Rattus norvegicus Soga3 SOGA family member 3

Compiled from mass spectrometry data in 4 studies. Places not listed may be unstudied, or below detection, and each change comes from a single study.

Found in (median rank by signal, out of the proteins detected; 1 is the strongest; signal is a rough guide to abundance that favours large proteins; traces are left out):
- frontal cortex  no. 1300 of 4800 (1 study)
- PC12 cells  no. 1400 of 3600 (1 study)
- neurointermediate lobe of pituitary  no. 3300 of 7000 (1 study)

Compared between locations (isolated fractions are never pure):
- Rattus norvegicus brain; synaptic vesicle fraction vs synaptosome fraction: 6.9× lower (n=3)